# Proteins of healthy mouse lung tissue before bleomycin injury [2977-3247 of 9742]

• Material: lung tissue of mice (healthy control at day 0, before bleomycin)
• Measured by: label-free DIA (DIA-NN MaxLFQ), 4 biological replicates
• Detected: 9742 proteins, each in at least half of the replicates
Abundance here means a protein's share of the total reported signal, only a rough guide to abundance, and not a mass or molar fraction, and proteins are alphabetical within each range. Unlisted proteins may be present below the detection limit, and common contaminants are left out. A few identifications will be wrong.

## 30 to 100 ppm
• 1810009N02Rik
• Abca2
• Abcb7
• Abcc3
• Acbd5
• Acox3
• Acy3
• Adam17
• Afg1l
• Aga
• Ahcyl1
• Akap8
• Alg2
• Alox15
• Alox5ap
• Amfr
• Amph
• Angpt2
• Antxr1
• Arhgef17
• Arhgef18
• Art3
• Atp2b2
• Atp6v1c1
• Camkk1
• Ccny
• Cd151
• Cd44
• Cd55
• Cd5l
• Cdh11
• Cdk18
• Cdkn1b
• Cdkn2aip
• Cep170
• Cfap57
• Chmp2b
• Cisd2
• Clcc1
• Clip2
• Clns1a
• Clybl
• Cnot3
• Commd5
• Cpsf3
• Cracdl
• Creld2
• Crispld2
• Crym
• Csnk1g3
• Csrp2
• Cstf3
• Ctbp2
• Ctla2a
• Ctsg
• Cul4b
• Cxcl15
• Cyth2
• Dab2
• Dcaf11
• Dcaf8
• Dcakd
• Dennd10
• Dennd4c
• Dlgap4
• Dnaaf10
• Dnaja3
• Dnajc10
• Dnm3
• Dnmt1
• Dop1b
• Dpf2
• Dpp8
• Dst
• Dync2h1
• Echdc2
• Enpp4
• Epha2
• Ephb4
• Exoc3
• Fahd2a
• Fam107b
• Fkbp8
• Fmnl2
• Fnbp1
• Frg1
• Fto
• Fundc2
• Galc
• Galk2
• Gar1
• Gcat
• Gng2
• Gnpat
• Gnpda2
• Gpihbp1
• Gucy1a2
• Gvin1
• Gys1
• Hint3
• Hmgcs1
• Hnrnpll
• Hspb6
• Htra2
• Ifit1
• Il33
• Insr
• Ipo4
• Kat7
• Kif2a
• Kpna1
• Lamtor2
• Lamtor4
• Lancl1
• Larp4
• Larp4b
• Larp7
• Lpl
• Lrba
• Lrrn4
• Ltbp1
• Ltbp2
• Map2k4
• Mb
• Mbl2
• Mcemp1
• Mettl26
• Micos13
• Micu2
• Mmaa
• Mndal
• Morc3
• Msh6
• Msr1
• Mthfd1l
• Mtor
• Muc5b
• Mybphl
• Myh8
• Myo5c
• Myo9b
• Nadk2
• Ndrg1
• Ndufa2
• Ndufaf2
• Ndufb10
• Ndufb9
• Nenf
• Nfx1
• Nsdhl
• Nudt5
• Nup54
• Nxf1
• Ociad1
• Pafah1b2
• Pafah1b3
• Pak4
• Pank4
• Parp4
• Pbdc1
• Pcif1
• Pdcl3
• Peak1
• Pelp1
• Pex14
• Pfkfb2
• Pgm2l1
• Phf3
• Phldb1
• Pi16
• Pkig
• Pkn2
• Plod1
• Plpp1
• Plscr4
• Pml
• Pnp2
• Poglut1
• Ppfibp1
• Ppip5k2
• Ppp1r14a
• Ppp1r9b
• Prkch
• Prkra
• Prtn3
• Prune1
• Prxl2a
• Psmg1
• Ptbp3
• Ptp4a2
• Ptpn14
• Ptprj
• Rabepk
• Rabggta
• Ranbp3
• Ranbp9
• Raph1
• Rasa3
• Rassf8
• Rbm25
• Rdh14
• Reps1
• Rit1
• Rpia
• Rpl29
• Rragb/Rraga
• Rragc
• Rsf1
• Ryr2
• Saraf
• Scarb1
• Scrn2
• Scyl1
• Sec24a
• Setd1a
• Sgcg
• Sipa1
• Slc12a7
• Slc39a8
• Sltm
• Smap
• Smap2
• Smu1
• Snw1
• Snx18
• Sorbs2
• Spcs1
• Specc1
• Sptlc1
• St3gal1
• Stam
• Stard3nl
• Stk10
• Ston1
• Susd2
• Tax1bp1
• Tbc1d23
• Tbcel
• Tbl2
• Tcof1
• Tfip11
• Tha1
• Thoc1
• Thy1
• Tmed5
• Tmem106b
• Tom1
• Tor1aip2
• Tprg1l
• Tradd
• Trim47
• Ubap2l
• Ube2r2
• Ugdh
• Unc93b1
• Uvrag
• Vbp1
• Vps33b
• Vps50
• Vps51
• Wbp11
• Wdr33
• Wdr91
• Wipi1
• Xpo4
• Xpo5
• Yod1
• Zc3h15
• Zfyve19
• Zmat3
• Znf512